**Effect of 15 h auxin-induced UPF1 depletion on the proteome of human HCT116 cells [1-191 of 383]**

UPF1 is the key helicase of nonsense-mediated mRNA decay, a pathway that degrades mRNAs with premature termination codons and regulates many normal transcripts. Auxin-inducible degradation was used to remove UPF1 from HCT116 colorectal cancer cells. Cells exposed to indole-3-acetic acid for 15 h were compared with DMSO-treated cells.

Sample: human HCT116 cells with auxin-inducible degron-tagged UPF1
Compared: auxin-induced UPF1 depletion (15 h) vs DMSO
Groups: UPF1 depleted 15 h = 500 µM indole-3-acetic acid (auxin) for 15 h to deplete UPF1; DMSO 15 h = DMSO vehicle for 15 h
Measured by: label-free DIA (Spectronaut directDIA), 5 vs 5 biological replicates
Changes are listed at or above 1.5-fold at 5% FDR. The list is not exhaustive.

Of 8326 proteins tested, 278 were higher and 105 lower in “UPF1 depleted 15 h” than in “DMSO 15 h”.

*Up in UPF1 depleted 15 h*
SEC31A (Protein transport protein Sec31A)  12-fold, 5/5 agree
LTN1 (E3 ubiquitin-protein ligase listerin)  11-fold, 5/5 agree
STC2 (Stanniocalcin-2)  6.4-fold, 5/5 agree
ADAMTS14 (A disintegrin and metalloproteinase with thrombospondin motifs 14)  5.8-fold, 5/5 agree
PCSK9 (Proprotein convertase subtilisin/kexin type 9)  5.6-fold, 5/5 agree
PIDD1  5.6-fold, 5/5 agree
KMT2B (Histone-lysine N-methyltransferase 2B)  5.6-fold, 5/5 agree
ABHD4 ((Lyso)-N-acylphosphatidylethanolamine lipase)  5.5-fold, 5/5 agree
SESN2 (Sestrin-2)  5.2-fold, 5/5 agree
SCD (Stearoyl-CoA desaturase)  5-fold, 5/5 agree
WHAMM (WASP homolog-associated protein with actin, membranes and microtubules)  5-fold, 5/5 agree
BRF2 (Transcription factor IIIB 50 kDa subunit)  4.7-fold, 5/5 agree
NAT9 (Alpha/beta-tubulin-N-acetyltransferase 9)  4.3-fold, 5/5 agree
FAM219B (Protein FAM219B)  4.3-fold, 5/5 agree
SCNN1A (Epithelial sodium channel subunit alpha)  4.2-fold, 5/5 agree
GADD45B (Growth arrest and DNA damage-inducible protein GADD45 beta)  3.9-fold, 5/5 agree
TAF1D (TATA box-binding protein-associated factor RNA polymerase I subunit D)  3.8-fold, 5/5 agree
HERPUD1 (Homocysteine-responsive endoplasmic reticulum-resident ubiquitin-like domain member 1 protein)  3.8-fold, 5/5 agree
PTBP2 (Polypyrimidine tract-binding protein 2)  3.5-fold, 5/5 agree
GDF15 (Growth/differentiation factor 15)  3.5-fold, 5/5 agree
LDLR (Low-density lipoprotein receptor)  3.5-fold, 5/5 agree
TNFSF9 (Tumor necrosis factor ligand superfamily member 9)  3.5-fold, 5/5 agree
BHLHA15 (Class A basic helix-loop-helix protein 15)  3.5-fold, 5/5 agree
SMIM14 (Small integral membrane protein 14)  3.4-fold, 5/5 agree
ANKS3 (Ankyrin repeat and SAM domain-containing protein 3)  3.3-fold, 5/5 agree
PLIN2 (Perilipin-2)  3.3-fold, 5/5 agree
TSPYL2 (Testis-specific Y-encoded-like protein 2)  3.3-fold, 5/5 agree
GABARAPL1 (Gamma-aminobutyric acid receptor-associated protein-like 1)  3.2-fold, 5/5 agree
TEP1 (Telomerase protein component 1)  3.2-fold, 5/5 agree
MSH5-SAPCD1 (DNA mismatch repair protein)  3.2-fold, 5/5 agree
RASSF1 (Ras association domain-containing protein 1)  3.1-fold, 5/5 agree
ZFP36 (mRNA decay activator protein ZFP36)  3.1-fold, 5/5 agree
MID1IP1 (Mid1-interacting protein 1)  3-fold, 5/5 agree
FAM193A (Protein FAM193A)  3-fold, 5/5 agree
LAMA5 (Laminin subunit alpha-5)  3-fold, 5/5 agree
CENPE (Centromere-associated protein E)  2.9-fold, 5/5 agree
MVK (Mevalonate kinase)  2.9-fold, 5/5 agree
POLD4 (DNA polymerase delta subunit 4)  2.9-fold, 5/5 agree
LRIG2 (Leucine-rich repeats and immunoglobulin-like domains protein 2)  2.8-fold, 5/5 agree
FBXO44 (F-box only protein 44)  2.8-fold, 5/5 agree
APOD (Apolipoprotein D)  2.8-fold, 5/5 agree
C1orf116  2.7-fold, 5/5 agree
HMOX1 (Heme oxygenase 1)  2.7-fold, 5/5 agree
KDM4C (Lysine-specific demethylase 4C)  2.7-fold, 5/5 agree
SLC7A6OS (Probable RNA polymerase II nuclear localization protein SLC7A6OS)  2.7-fold, 5/5 agree
RHOB (Rho-related GTP-binding protein RhoB)  2.6-fold, 5/5 agree
MAFF (Transcription factor MafF)  2.6-fold, 5/5 agree
JUN (Transcription factor Jun)  2.6-fold, 5/5 agree
KLF2 (Krueppel-like factor 2)  2.6-fold, 5/5 agree
SREBF1 (Sterol regulatory element-binding protein 1)  2.6-fold, 5/5 agree
RIOK3 (Serine/threonine-protein kinase RIO3)  2.6-fold, 5/5 agree
SMG9 (Nonsense-mediated mRNA decay factor SMG9)  2.6-fold, 5/5 agree
SREBF2 (Sterol regulatory element-binding protein 2)  2.5-fold, 5/5 agree
A0A6Q8PHD2 (Interferon-related developmental regulator 1)  2.5-fold, 5/5 agree
ITFG2 (KICSTOR complex protein ITFG2)  2.5-fold, 5/5 agree
CBLC (E3 ubiquitin-protein ligase CBL-C)  2.5-fold, 5/5 agree
BTN2A1 (Butyrophilin subfamily 2 member A1)  2.5-fold, 5/5 agree
PSMC3IP (Homologous-pairing protein 2 homolog)  2.5-fold, 5/5 agree
TMEM242 (Transmembrane protein 242)  2.4-fold, 5/5 agree
ATF3 (Cyclic AMP-dependent transcription factor ATF-3)  2.4-fold, 5/5 agree
ZSWIM8 (Zinc finger SWIM domain-containing protein 8)  2.4-fold, 5/5 agree
ZNF649 (Zinc finger protein 649)  2.4-fold, 5/5 agree
ULBP1 (UL16-binding protein 1)  2.3-fold, 5/5 agree
RBCK1 (RanBP-type and C3HC4-type zinc finger-containing protein 1)  2.3-fold, 5/5 agree
GTPBP2 (GTP-binding protein 2)  2.3-fold, 5/5 agree
PDCD4 (Programmed cell death protein 4)  2.3-fold, 5/5 agree
NAXD (ATP-dependent (S)-NAD(P)H-hydrate dehydratase)  2.3-fold, 5/5 agree
AGRN (Agrin)  2.2-fold, 5/5 agree
BBC3 (Bcl-2-binding component 3, isoforms 1/2)  2.2-fold, 5/5 agree
ENGASE (Cytosolic endo-beta-N-acetylglucosaminidase)  2.2-fold, 5/5 agree
NBPF26 (NBPF family member NBPF26)  2.2-fold, 5/5 agree
SLC7A11 (Cystine/glutamate transporter)  2.2-fold, 5/5 agree
APLF (Aprataxin and PNK-like factor)  2.2-fold, 5/5 agree
SLC25A38 (Mitochondrial glycine transporter)  2.2-fold, 5/5 agree
ELF3 (ETS-related transcription factor Elf-3)  2.2-fold, 5/5 agree
TNKS (Poly [ADP-ribose] polymerase tankyrase-1)  2.2-fold, 5/5 agree
TUFT1 (Tuftelin)  2.2-fold, 5/5 agree
ABCA7 (Phospholipid-transporting ATPase ABCA7)  2.2-fold, 5/5 agree
MKRN3 (E3 ubiquitin-protein ligase makorin-3)  2.2-fold, 5/5 agree
DNAJB2 (DnaJ homolog subfamily B member 2)  2.2-fold, 5/5 agree
AP5Z1 (AP-5 complex subunit zeta-1)  2.1-fold, 5/5 agree
KLHL25 (Kelch-like protein 25)  2.1-fold, 5/5 agree
DNAJB9 (DnaJ homolog subfamily B member 9)  2.1-fold, 5/5 agree
ERN1 (Serine/threonine-protein kinase/endoribonuclease IRE1)  2.1-fold, 5/5 agree
WHR1 (STK19)  2.1-fold, 5/5 agree
CASC3 (Protein CASC3)  2.1-fold, 5/5 agree
SPG11 (Spatacsin)  2.1-fold, 5/5 agree
PPP1R35 (Protein phosphatase 1 regulatory subunit 35)  2.1-fold, 5/5 agree
NPC1 (NPC intracellular cholesterol transporter 1)  2.1-fold, 5/5 agree
NCOR1 (Nuclear receptor corepressor 1)  2.1-fold, 5/5 agree
MSANTD2 (Myb/SANT-like DNA-binding domain-containing protein 2)  2.1-fold, 5/5 agree
ZNF276 (Zinc finger protein 276)  2.1-fold, 5/5 agree
ABHD2 (Monoacylglycerol lipase ABHD2)  2.1-fold, 5/5 agree
PFKFB4 (6-phosphofructo-2-kinase/fructose-2,6-bisphosphatase 4)  2.1-fold, 5/5 agree
PRNP (Major prion protein)  2.1-fold, 5/5 agree
TXNL4B (Thioredoxin-like protein 4B)  2.1-fold, 5/5 agree

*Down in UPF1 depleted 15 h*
UPF1 (Regulator of nonsense transcripts 1)  14-fold, 5/5 agree
HMGCR (3-hydroxy-3-methylglutaryl-coenzyme A reductase)  3.4-fold, 5/5 agree
LRRC58 (Leucine-rich repeat-containing protein 58)  2.6-fold, 5/5 agree
ERVMER34-1 (Endogenous retroviral envelope protein HEMO)  2.5-fold, 5/5 agree
FSTL1 (Follistatin-related protein 1)  2.3-fold, 4/4 agree
NMU (Neuromedin-U)  2.2-fold, 5/5 agree
CLK2 (Dual specificity protein kinase CLK2)  2.1-fold, 5/5 agree
CHST12 (Carbohydrate sulfotransferase 12)  2.1-fold, 5/5 agree
STAMBPL1 (AMSH-like protease)  2.1-fold, 5/5 agree
RASSF2 (Ras association domain-containing protein 2)  2.1-fold, 5/5 agree
FBXL6 (F-box/LRR-repeat protein 6)  2-fold, 5/5 agree
SKP2 (S-phase kinase-associated protein 2)  2-fold, 5/5 agree
ZNF557 (Zinc finger protein 557)  1.9-fold, 4/4 agree
SSBP3 (Single-stranded DNA-binding protein 3)  1.9-fold, 5/5 agree
RNF139 (E3 ubiquitin-protein ligase RNF139)  1.9-fold, 5/5 agree
SCG2 (Secretogranin-2)  1.9-fold, 5/5 agree
NPW (Neuropeptide W)  1.9-fold, 5/5 agree
CHCHD10 (Coiled-coil-helix-coiled-coil-helix domain-containing protein 10, mitochondrial)  1.9-fold, 5/5 agree
UBE2J2 (Ubiquitin-conjugating enzyme E2 J2)  1.9-fold, 5/5 agree
CDCA7 (Cell division cycle-associated protein 7)  1.9-fold, 5/5 agree
DEPDC1 (DEP domain-containing protein 1A)  1.9-fold, 5/5 agree
SORL1 (Sortilin-related receptor)  1.9-fold, 5/5 agree
UGCG (Ceramide glucosyltransferase)  1.9-fold, 5/5 agree
OBI1 (ORC ubiquitin ligase 1)  1.8-fold, 5/5 agree
TGFB1 (Transforming growth factor beta-1 proprotein)  1.8-fold, 5/5 agree
IGFBP2 (Insulin-like growth factor-binding protein 2)  1.8-fold, 5/5 agree
RHOBTB3 (Rho-related BTB domain-containing protein 3)  1.8-fold, 5/5 agree
EXO1 (Exonuclease 1)  1.8-fold, 5/5 agree
ARL4A (ADP-ribosylation factor-like protein 4A)  1.8-fold, 5/5 agree
ITGB8 (Integrin beta-8)  1.8-fold, 4/4 agree
CST6 (Cystatin-M)  1.8-fold, 5/5 agree
CCNB2 (G2/mitotic-specific cyclin-B2)  1.8-fold, 5/5 agree
PLCL2 (Inactive phospholipase C-like protein 2)  1.8-fold, 5/5 agree
SGO2 (Shugoshin 2)  1.8-fold, 5/5 agree
C12orf60 (Uncharacterized protein C12orf60)  1.8-fold, 5/5 agree
MELK (Maternal embryonic leucine zipper kinase)  1.8-fold, 5/5 agree
IFIT1B (Protein IFIT1 homolog B)  1.8-fold, 5/5 agree
RFX7 (DNA-binding protein RFX7)  1.8-fold, 5/5 agree
GNPTAB (N-acetylglucosamine-1-phosphotransferase subunits alpha/beta)  1.8-fold, 5/5 agree
YY1AP1 (YY1-associated protein 1)  1.8-fold, 5/5 agree
LRFN1 (Leucine-rich repeat and fibronectin type III domain-containing protein 1)  1.7-fold, 5/5 agree
CDCA2 (Cell division cycle-associated protein 2)  1.7-fold, 5/5 agree
LRR1 (Leucine-rich repeat protein 1)  1.7-fold, 5/5 agree
ARL4C (ADP-ribosylation factor-like protein 4C)  1.7-fold, 5/5 agree
FOXC1 (Forkhead box protein C1)  1.7-fold, 5/5 agree
MCM10 (Protein MCM10 homolog)  1.7-fold, 5/5 agree
COL18A1 (Collagen alpha-1(XVIII) chain)  1.7-fold, 5/5 agree
ZNF205 (Transcriptional repressor RHIT)  1.7-fold, 5/5 agree
GPRC5B (G-protein coupled receptor family C group 5 member B)  1.7-fold, 4/4 agree
AHR (Aryl hydrocarbon receptor)  1.7-fold, 5/5 agree
SEC14L1 (SEC14-like protein 1)  1.7-fold, 4/4 agree
RTL8C (Retrotransposon Gag-like protein 8C)  1.7-fold, 5/5 agree
ADCY3 (Adenylate cyclase type 3)  1.7-fold, 5/5 agree
SRSF5 (Serine/arginine-rich splicing factor 5)  1.6-fold, 5/5 agree
KLK6 (Kallikrein-6)  1.6-fold, 5/5 agree
ZIC2 (Zinc finger protein ZIC 2)  1.6-fold, 5/5 agree
CRLF1 (Cytokine receptor-like factor 1)  1.6-fold, 5/5 agree
CDC20 (Cell division cycle protein 20 homolog)  1.6-fold, 5/5 agree
TRERF1 (Transcriptional-regulating factor 1)  1.6-fold, 5/5 agree
PLK1 (Serine/threonine-protein kinase PLK1)  1.6-fold, 5/5 agree
CCN1 (CCN family member 1)  1.6-fold, 5/5 agree
PXDN (Peroxidasin homolog)  1.6-fold, 5/5 agree
IPMK (Inositol polyphosphate multikinase)  1.6-fold, 5/5 agree
ZNF483 (Zinc finger protein 483)  1.6-fold, 5/5 agree
CIBAR1 (CBY1-interacting BAR domain-containing protein 1)  1.6-fold, 5/5 agree
ZBTB44 (Zinc finger and BTB domain-containing protein 44)  1.6-fold, 5/5 agree
MPP2 (MAGUK p55 subfamily member 2)  1.6-fold, 5/5 agree
TMEM131L (Transmembrane protein 131-like)  1.6-fold, 5/5 agree
SEMA4D (Semaphorin-4D)  1.6-fold, 5/5 agree
FOXO1 (Forkhead box protein O1)  1.6-fold, 5/5 agree
RBBP8 (DNA endonuclease RBBP8)  1.6-fold, 5/5 agree
NR2F1 (COUP transcription factor 1)  1.6-fold, 5/5 agree
PTTG1 (Securin)  1.6-fold, 5/5 agree
WDR76 (WD repeat-containing protein 76)  1.6-fold, 5/5 agree
RNF115 (E3 ubiquitin-protein ligase RNF115)  1.6-fold, 5/5 agree
MSX1 (Homeobox protein MSX-1)  1.6-fold, 5/5 agree
NOTCH3 (Neurogenic locus notch homolog protein 3)  1.6-fold, 5/5 agree
ADGRA3 (Adhesion G protein-coupled receptor A3)  1.6-fold, 5/5 agree
TWSG1 (Twisted gastrulation protein homolog 1)  1.6-fold, 5/5 agree
CXCL16 (C-X-C motif chemokine 16)  1.6-fold, 5/5 agree
RAB20 (Ras-related protein Rab-20)  1.6-fold, 5/5 agree
TPM2 (Tropomyosin beta chain)  1.6-fold, 5/5 agree
PDK3 ([Pyruvate dehydrogenase (acetyl-transferring)] kinase isozyme 3, mitochondrial)  1.6-fold, 5/5 agree
TFAP2E (Transcription factor AP-2-epsilon)  1.6-fold, 5/5 agree
A0A1W2PQ13 (Major facilitator superfamily domain containing 14A)  1.6-fold, 4/5 agree
ITM2B (Integral membrane protein 2B)  1.6-fold, 5/5 agree
CHST7 (Carbohydrate sulfotransferase 7)  1.6-fold, 5/5 agree
PKMYT1 (Membrane-associated tyrosine- and threonine-specific cdc2-inhibitory kinase)  1.6-fold, 5/5 agree
RNF169 (E3 ubiquitin-protein ligase RNF169)  1.6-fold, 5/5 agree
FOXM1 (Forkhead box protein M1)  1.6-fold, 5/5 agree
CYP4F22 (Ultra-long-chain fatty acid omega-hydroxylase)  1.6-fold, 5/5 agree
RFLNB (Refilin-B)  1.5-fold, 5/5 agree
LZTS2 (Leucine zipper putative tumor suppressor 2)  1.5-fold, 5/5 agree
GAL (Galanin peptides)  1.5-fold, 5/5 agree
AMZ2 (Archaemetzincin-2)  1.5-fold, 5/5 agree

SEC31A and LTN1 show the largest increases. The cholesterol-synthesis enzyme HMGCR falls while the LDL receptor, PCSK9 and NPC1 rise, which points to an altered sterol balance. Decreases include proliferation-linked proteins such as SKP2, EXO1 and CDCA7.